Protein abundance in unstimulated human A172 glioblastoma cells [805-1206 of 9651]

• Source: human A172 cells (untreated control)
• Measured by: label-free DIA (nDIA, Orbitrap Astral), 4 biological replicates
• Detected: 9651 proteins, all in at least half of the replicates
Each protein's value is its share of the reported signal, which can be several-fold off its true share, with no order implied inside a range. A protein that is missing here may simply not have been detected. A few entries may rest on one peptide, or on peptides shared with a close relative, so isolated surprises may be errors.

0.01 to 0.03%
AARS1; ABCE1; ACAA2; ACO2; ACSL3; ACTBL2; ACTL6A; ACTL6B; ADD1; ADRM1; ADSL; AHCYL1; AIMP1; AIP; AKR1A1; AKR1B1; ALCAM.
ALDH18A1; ALDH7A1; ANP32E; ANXA7; AP1G1; AP2B1; AP2M1; AP3B1; AP3D1; APEH; ARF5; ARPC5L; ATOX1; ATP1B3; ATP2A2; ATP5F1D; ATP5MF.
ATP5PD; ATP5PF; ATP6V0D1; ATP6V1A; ATP6V1B2; ATXN2L; B2M; BAG3; BAG6; BASP1; BCLAF1; BUB3; BZW2; C11orf97; CAB39; CARS1; CAV1.
CDK2; CERS2; CHCHD3; CHD4; CKAP5; CLINT1; CLNS1A; CLTA; CLTB; CMPK1; CNP; COA6; COPS4; COPZ1; COX5A; COX7A2; CPOX.
CPPED1; CRYZ; CSDE1; CSNK2B; CTNNB1; CTNND1; CTPS2; CUL4A; CYC1; CYFIP1; CYFIP2; CYRIB; DAD1; DAP3; DBNL; DCTN1; DCTPP1.
DDAH2; DDT; DDX1; DDX6; DECR1; DHCR24; DIABLO; DNAJB11; DNAJC7; DNM1L; DPM1; DPM3; DPP3; DUT; DYNC1LI1; DYNC1LI2; DYNLL2.
DYNLRB1; ECH1; EEF1E1; EFHD2; EHD1; EHD4; EIF1AY; EIF2AK2; EIF2S1; EIF2S2; EIF3D; EIF3L; EIF3M; EIF4G2; ELOC; EMD; EPHX1.
EPS8L2; ERBB4; ERO1A; ETFA; ETFB; FABP3; FAM3C; FAM98A; FBL; FBLL1; FDXR; FKBP10; FKBP4; FLII; FRK; FXR1; G3BP2.
GAA; GALK1; GALNT2; GFPT1; GLG1; GNA11; GNAS; GNL3; GNS; GOT1; GPD2; GPX8; GRHPR; GSPT1; GSR; GTF2I; H2BC1.
HACD3; HDAC1; HDGFL2; HINT1; HINT2; HMGN1; HNRNPUL1; HNRNPUL2; HP1BP3; HPRT1; HSD17B4; HSP90AB2P; IDE; IGF2BP3; IKBIP; IMMT; ITGA2.
ITPA; KLC2; LAMP2; LANCL1; LAP3; LARP1; LCP1; LGALS3; LIMA1; LMAN2; LSM2; LSM3; LTA4H; LUC7L; LUC7L2; MAD2L1; MANF.
MAP1B; MAPK1; MBOAT7; MCM5; ME2; MGST3; MOB1B; MOGS; MPDU1; MRPS16; MRPS23; MTA2; MYBBP1A; NAGK; NAPA; NAT10; NAXE.
NCBP1; NDRG3; NDUFA13; NDUFA2; NDUFA5; NDUFB1; NDUFB10; NDUFB11; NDUFB8; NDUFB9; NDUFS1; NDUFV2; NEK7; NMT1; NNMT; NPLOC4; NQO1.
NSDHL; NSFL1C; NSUN2; NT5E; NUMA1; NUP107; NUP93; OAT; OCIAD2; P4HA1; PAK1; PAK2; PCMT1; PCYT1B; PDHB; PDLIM7; PDXK.
PEA15; PEPD; PFDN5; PFKL; PFKM; PFN3; PGLS; PGRMC1; PI4KA; PLCH1; PLOD2; PLOD3; PLS3; PNN; PNP; PODXL; POLR2E.
PPAT; PPID; PPIH; PPM1G; PPP1R12A; PPP2CA; PPP2R2A; PPP3CA; PRKAR1A; PRMT5; PRMT8; PRPF19; PRPF4; PRPF6; PRPF8; PRRC2C; PSIP1.
PSMB3; PSMC6; PSMD12; PSMD13; PSMD6; PSMD8; PSMD9; PSME2; PSMG1; PTPN1; PTRHD1; PYCR1; PYGB; RAB10; RAB35; RAB6B; RANGAP1.
RBBP4; RBM14; RBM25; RBM3; RBM39; RECQL; RIC8A; RNPEP; RO60; RPA1; RPL36AL; RPLP1; RRM1; RSL1D1; RSU1; RTF1; RTN3.
SBDS; SCAMP3; SCARB2; SEC11A; SEC23A; SEC24C; SEC61A1; SEC61G; SERPINB6; SET; SF3A1; SF3A3; SF3B4; SFXN1; SGTA; SH3BGRL; SH3GLB2.
SKP1; SLC25A11; SLC25A13; SLC4A7; SMC2; SMC4; SMURF1; SNRNP200; SNX1; SORD; SPCS1; SPCS3; SRP72; SRRT; SRSF10; SRSF2; SSBP1.
STAU1; STEAP3; STK24; STT3A; SUCLG1; SUMO1; SUPT16H; SURF4; SYNE1; TAGLN; TAGLN3; TARDBP; TARS3; TAX1BP3; TBCB; TCOF1; TECR.
TFG; TFRC; THRAP3; TIA1; TIMM13; TIMM44; TIMM50; TM9SF2; TMA7B; TMED10; TMEM109; TMOD3; TMX1; TNKS1BP1; TNPO1; TOP2A; TOP2B.
TPR; TRIM25; TRIP13; TRIR; TTC1; TUBA1C; TWF2; TXNDC12; U2AF1; UBA2; UBE2N; UBQLN1; UBQLN2; UFD1; UMPS; UQCRC1; UQCRC2.
UQCRFS1P1; USP10; VBP1; WARS1; WDR43; XPNPEP1; XPO5; XRCC1; XRN2; YARS1; YBX3.